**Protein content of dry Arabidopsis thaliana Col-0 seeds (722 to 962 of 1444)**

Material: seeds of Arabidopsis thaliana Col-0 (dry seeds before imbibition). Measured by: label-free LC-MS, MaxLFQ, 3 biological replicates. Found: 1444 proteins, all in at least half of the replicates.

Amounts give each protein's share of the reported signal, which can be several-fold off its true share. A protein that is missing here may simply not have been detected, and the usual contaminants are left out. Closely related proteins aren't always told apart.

rank	gene	protein_id	name	share (ppm)
722	AT2G30620	F4INW2	Histone H1.2	23
723	SOUL-1	F4IRX7	SOUL heme-binding family protein	22
724	TENA_E	Q9ASY9	Bifunctional TENA-E protein	22
725	atpB	P19366	ATP synthase subunit beta, chloroplastic	22
726	At3g57890	Q940S9	TBCC domain-containing protein 1	22
727	MBG8.2	Q9FFV1	At5g54760	22
728	EMB3003	Q9C8P0	Dihydrolipoyllysine-residue acetyltransferase component 5 of pyruvate dehydrogenase complex, chloroplastic	22
729	PAA2	O81147	Proteasome subunit alpha type-6-B	22
730	F27H5_130	Q9LY31	Palmitoyl-protein thioesterase 1	22
731	AT4G38220	Q8S9L3	Aminoacylase-1	22
732	HSP90-6	F4JFN3	Heat shock protein 90-6, mitochondrial	22
733	AT4G39200	B3H4B6	40S ribosomal protein S25-4	22
734	At4g29680	Q9SU83	Alkaline-phosphatase-like family protein	22
735	GLYR2	F4I907	Glyoxylate/succinic semialdehyde reductase 2, chloroplastic	21
736	SBP2	Q93WN0	Selenium-binding protein 2	21
737	AT4G08390	F4JFY5	L-ascorbate peroxidase S, chloroplastic/mitochondrial	21
738	IPS2	Q38862	Inositol-3-phosphate synthase isozyme 2	21
739	TSB1	P14671	Tryptophan synthase beta chain 1, chloroplastic	21
740	GSTT1	Q9ZRT5	Glutathione S-transferase T1	21
741	PBC2	O81153	Proteasome subunit beta type-3-B	20
742	GDI2	O24653	Guanosine nucleotide diphosphate dissociation inhibitor 2	20
743	THF1	Q9SKT0	Protein THYLAKOID FORMATION 1, chloroplastic	20
744	At5g66420	Q94JM0	AT5g66420/K1F13_7	20
745	GLDP2	O80988	Glycine dehydrogenase (decarboxylating) 2, mitochondrial	20
746	TUBA3	Q56WH1	Tubulin alpha-3 chain	20
747	ATEH1	A0A1I9LQ19	soluble epoxide hydrolase	20
748	RPL13AA	Q9SFU1	Large ribosomal subunit protein uL13z	20
749	CSY2	Q9LXS6	Citrate synthase 2, peroxisomal	20
750	VHA-D	Q9XGM1	V-type proton ATPase subunit D	20
751	RPL35A	Q9SF53	Large ribosomal subunit protein uL29z	20
752	At5g19150	Q94AF2	ATP-dependent (S)-NAD(P)H-hydrate dehydratase	20
753	CAP1	O65902	Cyclase-associated protein 1	19
754	At5g26710	O82462	Glutamate--tRNA ligase, cytoplasmic	19
755	At3g15020	Q9LKA3	Malate dehydrogenase 2, mitochondrial	19
756	PAP2	O49629	Probable plastid-lipid-associated protein 2, chloroplastic	19
757	At2g40660	Q93VB0	Nucleic acid-binding, OB-fold-like protein	19
758	TWN2	P93736	Valine--tRNA ligase, mitochondrial 1	19
759	EMB2799	Q8VZB1	NAD(P)-binding Rossmann-fold superfamily protein	19
760	MOP10.2	Q9FFG6	AT5g05480/MOP10_2	19
761	CLPP4	Q94B60	ATP-dependent Clp protease proteolytic subunit 4, chloroplastic	19
762	At1g77710	Q9CA23	Ubiquitin-fold modifier 1	19
763	HSD5	Q9T0G0	11-beta-hydroxysteroid dehydrogenase-like 5	19
764	HSP90-5	Q9SIF2	Heat shock protein 90-5, chloroplastic	19
765	GDPDL3	Q9SZ11	Glycerophosphodiester phosphodiesterase GDPDL3	19
766	AT2G33210	F4IVR2	Chaperonin CPN60-like 1, mitochondrial	19
767	AT3G47800	Q9STT3	Aldose 1-epimerase	19
768	At1g09500	F4I101	NAD(P)-binding Rossmann-fold superfamily protein	19
769	T22E16.90	Q9M2T6	glucan endo-1,3-beta-D-glucosidase	19
770	RBP45B	Q9SAB3	Polyadenylate-binding protein RBP45B	19
771	T20H2.2	Q8W456	Thioredoxin superfamily protein	18
772	At5g14450	Q9LY84	GDSL esterase/lipase At5g14450	18
773	ATPC	Q96250	ATP synthase subunit gamma, mitochondrial	18
774	KDSA1	Q9AV97	2-dehydro-3-deoxyphosphooctonate aldolase 1	18
775	At4g34450	Q0WW26	Coatomer subunit gamma	18
776	FQR1	Q9LSQ5	NAD(P)H dehydrogenase (quinone) FQR1	18
777	EIF6-2	Q9M060	Eukaryotic translation initiation factor 6-2	18
778	DSK2A	Q9SII9	Ubiquitin domain-containing protein DSK2a	18
779	VHA-E1	Q39258	V-type proton ATPase subunit E1	18
780	DEK3	Q9SUA1	DEK domain-containing chromatin-associated protein 3	18
781	IDH5	Q945K7	Isocitrate dehydrogenase [NAD] catalytic subunit 5, mitochondrial	18
782	At4g31480	Q9SV21	Coatomer subunit beta-1	18
783	DAP	Q93ZN9	LL-diaminopimelate aminotransferase, chloroplastic	17
784	AT2G14260	F4IFH2	Proline iminopeptidase	17
785	NDPK2	O64903	Nucleoside diphosphate kinase II, chloroplastic	17
786	At5g12950	Q9LXU4	Proline-tRNA ligase (DUF1680)	17
787	AT3G04610	A0A1I9LM90	Flowering locus K homology domain	17
788	GH3.15	Q8GZ29	Indole-3-acetic acid-amido synthetase GH3.15	17
789	RPN3A	Q9LNU4	26S proteasome non-ATPase regulatory subunit 3 homolog A	17
790	At1g14810	Q8VYI4	aspartate-semialdehyde dehydrogenase	17
791	At2g33845	Q8RYC3	Expressed protein	17
792	PFK2	Q9FIK0	ATP-dependent 6-phosphofructokinase 2	17
793	At1g03680	O48737	Thioredoxin M1, chloroplastic	17
794	AT2G43710	F4IS32	Acyl-[acyl-carrier-protein] desaturase	16
795	THFS	Q9SPK5	Formate--tetrahydrofolate ligase	16
796	XK2	Q949W8	Xylulose kinase 2	16
797	PAP3	O82291	Probable plastid-lipid-associated protein 3, chloroplastic	16
798	At4g02580	O22769	NADH dehydrogenase [ubiquinone] flavoprotein 2, mitochondrial	16
799	HGO	Q9ZRA2	Homogentisate 1,2-dioxygenase	16
800	CCT8	Q94K05	T-complex protein 1 subunit theta	16
801	AT2G21270	Q9SJV0		16
802	RBG5	Q9C909	Glycine-rich RNA-binding protein 5, mitochondrial	16
803	ASD2	Q8VZR2	Alpha-L-arabinofuranosidase 2	16
804	AT5G47720	F4JYM8	Probable acetyl-CoA acetyltransferase, cytosolic 2	16
805	ATPC1	Q01908	ATP synthase gamma chain 1, chloroplastic	16
806	HISN4	Q9SZ30	Imidazole glycerol phosphate synthase hisHF, chloroplastic	16
807	psaD1	Q9S7H1	Photosystem I reaction center subunit II-1, chloroplastic	15
808	At5g12110	Q84WM9	Elongation factor 1-beta 1	15
809	GSH1	P46309	Glutamate--cysteine ligase, chloroplastic	15
810	GLL23	Q8W4H8	Inactive GDSL esterase/lipase-like protein 23	15
811	IMPA4	O80480	Importin subunit alpha-4	15
812	At5g24490	Q94K97	30S ribosomal protein	15
813	MQJ2.6	Q9FGH3	Cinnamoyl-CoA reductase-like protein	15
814	At1g36730	Q9C8F1	Probable eukaryotic translation initiation factor 5-1	15
815	AT3G44750	F4J378	Histone deacetylase HDT1	15
816	FIP1	Q9SE96	GEM-like protein 1	15
817	rps5	P93014	Small ribosomal subunit protein uS5c	15
818	At2g21390	Q9SJT9	Coatomer subunit alpha-2	15
819	AMC4	O64517	Metacaspase-4	15
820	DRP2A	Q9SE83	Dynamin-2A	15
821	ATNPC1-2	F4JTN0	Patched family protein	15
822	MVD1	O23722	Diphosphomevalonate decarboxylase MVD1, peroxisomal	15
823	PRF2	Q42418	Profilin-2	15
824	SDH2-3	Q9FJP9	Succinate dehydrogenase [ubiquinone] iron-sulfur subunit 3, mitochondrial	14
825	PIRL9	Q8VYG9	Plant intracellular Ras-group-related LRR protein 9	14
826	PAP10	Q9SIV9	Purple acid phosphatase 10	14
827	CYSC1	Q9S757	Bifunctional L-3-cyanoalanine synthase/cysteine synthase C1, mitochondrial	14
828	ANN2	Q9XEE2	Annexin D2	14
829	BXL7	Q9SGZ5	Probable beta-D-xylosidase 7	14
830	MAJ23.90	Q93VH5	AT5g10730/MAJ23_90	14
831	PORB	P21218	Protochlorophyllide reductase B, chloroplastic	14
832	RPN9B	Q8GYA6	26S proteasome non-ATPase regulatory subunit 13 homolog B	14
833	OTC	O50039	Ornithine transcarbamylase, chloroplastic	14
834	RANBP1C	P92985	Ran-binding protein 1 homolog c	14
835	MLP423	Q93VR4	MLP-like protein 423	14
836	GLX2-2	O24496	Hydroxyacylglutathione hydrolase cytoplasmic	14
837	CP29B	Q9ZUU4	RNA-binding protein CP29B, chloroplastic	14
838	SKU5	Q9SU40	Monocopper oxidase-like protein SKU5	14
839	FOLD2	Q9LHH7	Bifunctional protein FolD 2	14
840	CLPP2	Q9FN42	ATP-dependent Clp protease proteolytic subunit 2, mitochondrial	14
841	DOG1	A0SVK0	Protein DELAY OF GERMINATION 1	14
842	PSRP2	Q8VYM4	Small ribosomal subunit protein cS22	14
843	AT1G50200	F4I4Z2	Alanine--tRNA ligase	14
844	NFD2	Q9FYL8	Protein NUCLEAR FUSION DEFECTIVE 2	14
845	TIG	Q8S9L5	Trigger factor-like protein TIG, Chloroplastic	13
846	AT3G63460	F4J109	Protein transport protein SEC31 homolog B	13
847	AT3G02870	B3H749	Inositol-phosphate phosphatase	13
848	SCPL35	Q9LEY1	Serine carboxypeptidase-like 35	13
849	DJA5	Q940V1	AT4g39960/T5J17_130	13
850	SCPL20	Q8L7B2	Serine carboxypeptidase-like 20	13
851	PLDALPHA2	Q9SSQ9	Phospholipase D alpha 2	13
852	NTR2	Q39242	Thioredoxin reductase 2	13
853	NAI2	Q9LSB4	TSA1-like protein	13
854	F2A19.140	Q9M314	AT3g61540/F2A19_140	13
855	ALS	P17597	Acetolactate synthase, chloroplastic	13
856	RBCS-1B	P10796	Ribulose bisphosphate carboxylase small subunit 1B, chloroplastic	13
857	PAD2	O24616	Proteasome subunit alpha type-7-B	13
858	At1g21670	Q9XI11	DPP6 amino-terminal domain protein	13
859	GRXS16	Q8H7F6	Bifunctional monothiol glutaredoxin-S16, chloroplastic	13
860	AT1G09130	F4HZE0	ATP-dependent Clp protease proteolytic subunit	13
861	OPR3	Q9FUP0	12-oxophytodienoate reductase 3	13
862	At1g53070	Q9LNN2	Lectin-like protein At1g53070	13
863	At4g29120	Q9SZE1	Probable 3-hydroxyisobutyrate dehydrogenase-like 1, mitochondrial	13
864	GLX2-4	Q8LDW8	Probable hydroxyacylglutathione hydrolase 2, chloroplastic	13
865	NRS/ER	Q9LQ04	Bifunctional dTDP-4-dehydrorhamnose 3,5-epimerase/dTDP-4-dehydrorhamnose reductase	13
866	RPS6A	O48549	Small ribosomal subunit protein eS6z	12
867	PPA1	Q93V56	Soluble inorganic pyrophosphatase 1	12
868	MRH10.6	Q9FND0	Gb|AAD20086.1	12
869	DAA1	Q940D1	At1g64110/F22C12_22	12
870	MTHFR1	Q9SE60	Methylenetetrahydrofolate reductase (NADH) 1	12
871	LOX1	Q06327	Linoleate 9S-lipoxygenase 1	12
872	SUS2	Q00917	Sucrose synthase 2	12
873	At3g08740	Q8VZW6	Elongation factor P (EF-P) family protein	12
874	ECI2	O23299	Enoyl-CoA delta isomerase 2, peroxisomal	12
875	GLYR1	Q9LSV0	Glyoxylate/succinic semialdehyde reductase 1	12
876	CPN10-2	O80504	10 kDa chaperonin 2, chloroplastic	12
877	AT3G52880	F4J849	Probable monodehydroascorbate reductase, cytoplasmic isoform 3	12
878	At5g11420	Q9LYE7	BIIDXI-like protein At5g11420	12
879	RPL5	O04603	Large ribosomal subunit protein uL5c	12
880	IDH1	Q8LFC0	Isocitrate dehydrogenase [NAD] regulatory subunit 1, mitochondrial	12
881	At1g18070	Q8L835	Eukaryotic peptide chain release factor GTP-binding subunit	12
882	EIF4A3	Q94A52	Eukaryotic initiation factor 4A-III homolog	12
883	PFP-BETA1	Q8W4M5	Pyrophosphate--fructose 6-phosphate 1-phosphotransferase subunit beta 1	12
884	AT2G42500	F4IN36	Serine/threonine-protein phosphatase	12
885	G6PD6	Q9FJI5	Glucose-6-phosphate 1-dehydrogenase 6, cytoplasmic	12
886	IBI1	Q9M084	Aspartate--tRNA ligase 2, cytoplasmic	12
887	EXA1	Q9FMM3	Protein ESSENTIAL FOR POTEXVIRUS ACCUMULATION 1	12
888	PAE2	Q42134	Proteasome subunit alpha type-5-B	12
889	HSP70-14	Q9S7C0	Heat shock 70 kDa protein 14	12
890	CSD3	Q9FK60	Superoxide dismutase [Cu-Zn] 3	12
891	MORF8	Q9LKA5	Multiple organellar RNA editing factor 8, chloroplastic/mitochondrial	12
892	JAL22	O80950	Jacalin-related lectin 22	11
893	At2g18110	Q9SI20	Elongation factor 1-delta 2	11
894	RPL35AB	Q9FZH0	Large ribosomal subunit protein eL33z	11
895	CNX1	P29402	Calnexin homolog 1	11
896	PYRD	Q8GWP5	Riboflavin biosynthesis protein PYRD, chloroplastic	11
897	AT2G34470	F4IHW4	Urease accessory protein G	11
898	At5g22810	Q9FFC6	GDSL esterase/lipase At5g22810	11
899	BOB1	Q9LV09	Protein BOBBER 1	11
900	FTSH5	Q9FH02	ATP-dependent zinc metalloprotease FTSH 5, chloroplastic	11
901	At3g23600	F4J447	Alpha/beta-Hydrolases superfamily protein	11
902	GET3B	A1L4Y1	ATPase GET3B	11
903	RPL18	Q9SX68	Large ribosomal subunit protein uL18c	11
904	BCA4	Q94CE4	Beta carbonic anhydrase 4	11
905	SMD3B	Q9LM92	Small nuclear ribonucleoprotein SmD3b	11
906	PAP26	Q949Y3	Bifunctional purple acid phosphatase 26	11
907	PATL2	Q56ZI2	Patellin-2	11
908	FFC	P37107	Signal recognition particle subunit SRP54, chloroplastic	11
909	PUR5	Q05728	Phosphoribosylformylglycinamidine cyclo-ligase, chloroplastic	11
910	VIP3	Q9SZQ5	WD repeat-containing protein VIP3	11
911	RPS25D	Q8GYL5	Small ribosomal subunit protein eS25x	11
912	AT3G52140	F4J5S0	Clustered mitochondria protein homolog	11
913	F21O3.19	Q9SRR8	2Fe-2S ferredoxin-like superfamily protein	11
914	SCPL26	Q9ZQQ0	Serine carboxypeptidase-like 26	11
915	DRG3	Q9SVA6	Developmentally-regulated G-protein 3	11
916	FOLD4	O65271	Bifunctional protein FolD 4, chloroplastic	11
917	AT2G28470	F4IIQ3	Beta-galactosidase	11
918	BXL6	Q9LXA8	Probable beta-D-xylosidase 6	11
919	At3g12260	Q9LHI0	NADH dehydrogenase [ubiquinone] 1 alpha subcomplex subunit 6	11
920	psaC	P62090	Photosystem I iron-sulfur center	11
921	At1g74260	Q9M8D3	Probable phosphoribosylformylglycinamidine synthase, chloroplastic/mitochondrial	11
922	UBA2C	Q9LKA4	UBP1-associated protein 2C	11
923	FIB2	Q94AH9	rRNA 2'-O-methyltransferase fibrillarin 2	11
924	AT5G13630	A8MR05	Magnesium-chelatase subunit ChlH, chloroplastic	11
925	AT1G66070	Q9C8D8	Eukaryotic translation initiation factor 3 subunit J	11
926	At3g15610	Q9LW17	Serine-threonine kinase receptor-associated protein	11
927	At1g19130	Q8GYZ3	RmlC-like jelly roll fold protein	11
928	NRP2	Q8LC68	NAP1-related protein 2	11
929	GSTL3	Q9LZ06	Glutathione S-transferase L3	11
930	CP33	Q39061	RNA-binding protein CP33, chloroplastic	11
931	CSD2	O78310	Superoxide dismutase [Cu-Zn] 2, chloroplastic	11
932	At5g02050	Q9LZM6	At5g02050	11
933	RPS3AB	Q42262	Small ribosomal subunit protein eS1y	10
934	LAP2	Q944P7	Leucine aminopeptidase 2, chloroplastic	10
935	RPL35B	O80626	Large ribosomal subunit protein uL29y	10
936	At3g05900	A0A1I9LR13	Neurofilament protein-like protein	10
937	SPDSYN2	O48661	Spermidine synthase 2	10
938	XTH31	P93046	Xyloglucan endotransglucosylase/hydrolase protein 31	10
939	HSK	Q8L7R2	Homoserine kinase	10
940	RPL18C	Q940B0	Large ribosomal subunit protein eL18x	10
941	IBR3	Q8RWZ3	Probable acyl-CoA dehydrogenase IBR3	10
942	At5g14910	Q93VK7	AT5g14910/F2G14_30	10
943	JAL4	Q9LQ31	Jacalin-related lectin 4	10
944	UMK3	O04905	UMP-CMP kinase 3	10
945	METK3	Q9SJL8	S-adenosylmethionine synthase 3	10
946	PUX5	Q7Y175	Plant UBX domain-containing protein 5	10
947	RPL13	Q9SYL9	Large ribosomal subunit protein uL13c	10
948	NQR	Q9FX95	ARP protein	10
949	At1g78850	Q9ZVA4	EP1-like glycoprotein 3	10
950	rps11	P56802	Small ribosomal subunit protein uS11c	10
951	NSP1	Q9SDM9	Thiohydroximate-O-sulfate sulfur/sulfate-lyase (nitrile-forming) NSP1	10
952	AT4G25340	F4JSK5	Peptidyl-prolyl cis-trans isomerase	10
953	PFP-ALPHA1	Q9SYP2	Pyrophosphate--fructose 6-phosphate 1-phosphotransferase subunit alpha 1	10
954	CYP83B1	O65782	Cytochrome P450 83B1	10
955	AT2G21330	F4IGL5	Fructose-bisphosphate aldolase	10
956	HSP17.6C	P13853	17.6 kDa class I heat shock protein 3	10
957	PPOX1	P55826	Protoporphyrinogen oxidase 1, chloroplastic	9.9
958	CHLI2	Q5XF33	Magnesium-chelatase subunit ChlI-2, chloroplastic	9.9
959	BGLU21	Q9C525	Beta-glucosidase 21	9.9
960	rps15	P56805	Small ribosomal subunit protein uS15c	9.9
961	RPS9	Q9XJ27	Small ribosomal subunit protein uS9c	9.8
962	LHB1B1	Q39142	Chlorophyll a-b binding protein, chloroplastic	9.8